**Dmel\CG7724 (GH25466p) in Drosophila melanogaster**

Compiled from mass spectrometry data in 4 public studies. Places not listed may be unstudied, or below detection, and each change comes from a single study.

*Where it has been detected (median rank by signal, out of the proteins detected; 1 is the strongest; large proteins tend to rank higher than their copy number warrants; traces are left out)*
- prepupa: no. 2700 of 6900 (1 study)
- head: no. 2800 of 5800 (2 studies, 2200 to 3300)
- larva: no. 3300 of 5100 (2 studies, 3200 to 3300)

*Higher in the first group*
- whole third instar Drosophila melanogaster larvae | heterozygous atg2 mutation vs mtDNA mutator alone | 2.5x (n=4)
- whole third instar Drosophila melanogaster larvae | heterozygous dilp1 mutation vs mtDNA mutator alone | 2.7x (n=4)

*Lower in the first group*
- whole third instar Drosophila melanogaster larvae | POLγ exonuclease-deficient mtDNA mutator vs tamas wild-type control | 2.6x (n=4)